**PPP4R2 Serine/threonine-protein phosphatase 4 regulatory subunit 2 in Gallus gallus**

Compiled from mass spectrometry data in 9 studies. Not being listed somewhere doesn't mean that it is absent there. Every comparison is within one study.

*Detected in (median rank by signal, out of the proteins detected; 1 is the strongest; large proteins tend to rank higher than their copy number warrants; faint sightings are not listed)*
midbrain — rank 740 of 5800 (1 study)
liver — rank 730 of 1200 (1 study)
bursa of Fabricius (Gallus gallus with Reticuloendotheliosis virus) — rank 1900 of 5600 (1 study)
DT40 cells — rank 2000 of 5100 (2 studies, 1500 to 2400)
DF-1 cells — rank 1800 of 2800 (1 study)
brain — rank 3000 of 6300 (1 study)
chondrogenic micromass culture — rank 3300 of 5900 (1 study)

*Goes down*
chondrogenic micromass cultures from chicken embryonic limb bud chondroprogenitor cells | day 15 vs day 1 of chondrogenic culture | 1.8x (n=3)
chondrogenic micromass cultures from chicken embryonic limb bud chondroprogenitor cells | day 6 vs day 1 of chondrogenic culture | 1.8x (n=3)

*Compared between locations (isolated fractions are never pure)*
Gallus gallus embryo cells | migrasomes (collagen) vs cell body | 1.6x lower (n=3)
Gallus gallus embryo cells | migrasomes (trypsin) vs cell body | 1.7x lower (n=2)